Title: Fbp2 Fat body protein 2, Drosophila melanogaster

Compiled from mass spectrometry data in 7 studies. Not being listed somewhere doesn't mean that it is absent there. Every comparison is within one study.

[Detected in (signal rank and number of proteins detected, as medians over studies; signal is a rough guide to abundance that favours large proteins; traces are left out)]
* prepupa [no. 26 of 6900 (1 study)]
* flight muscle [no. 160 of 2200 (1 study)]
* whole body [no. 200 of 3100 (1 study)]
* testis [no. 2400 of 5700 (1 study)]

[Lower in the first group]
* POLγ exonuclease-deficient mtDNA mutator vs tamas wild-type control — whole third instar Drosophila melanogaster larvae — 1.9-fold (n=4)

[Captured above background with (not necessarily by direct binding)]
* Golgi Mgat2-TurboID vs cytosolic V5-TurboID labeling — NeutrAvidin pull-downs of biotinylated proteins from fat body of Drosophila melanogaster larvae 6 h after wing imaginal disc ablation — 2.8-fold (n=3)

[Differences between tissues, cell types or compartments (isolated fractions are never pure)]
* jump muscle vs flight muscle — Drosophila melanogaster — 1.8-fold higher (n=2)